# Armadillo segment polarity protein (arm) in Drosophila melanogaster

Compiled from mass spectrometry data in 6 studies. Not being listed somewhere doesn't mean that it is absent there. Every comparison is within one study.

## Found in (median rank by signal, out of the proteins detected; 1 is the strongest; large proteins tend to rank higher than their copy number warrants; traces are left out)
- head; #1200 of 4600 (4 studies, 540 to 1700)
- prepupa; #2000 of 6900 (1 study)
- larva; #2600 of 5100 (2 studies, 2300 to 3000)